== fancd2, FA complementation group D2 L homeolog, Xenopus laevis ==

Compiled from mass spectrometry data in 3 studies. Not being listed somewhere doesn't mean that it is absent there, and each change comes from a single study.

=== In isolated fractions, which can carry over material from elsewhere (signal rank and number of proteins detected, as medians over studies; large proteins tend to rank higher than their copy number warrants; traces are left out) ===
- egg extract, chromatin	#180 of 1200 (1 study)

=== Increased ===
- UV-C irradiated DNA vs untreated DNA [sperm chromatin re-isolated from Xenopus laevis egg extract]: 5.1× (n=4)

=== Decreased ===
- Polk depletion vs mock depletion, on UV-C treated sperm chromatin [chromatin-bound proteins from sperm chromatin incubated in Xenopus laevis egg extract]: 3.3× (n=4)

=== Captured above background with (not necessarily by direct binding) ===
- DNA beads vs control [DNA-bead pull-downs from Xenopus laevis egg extract]: 2.7× (n=4)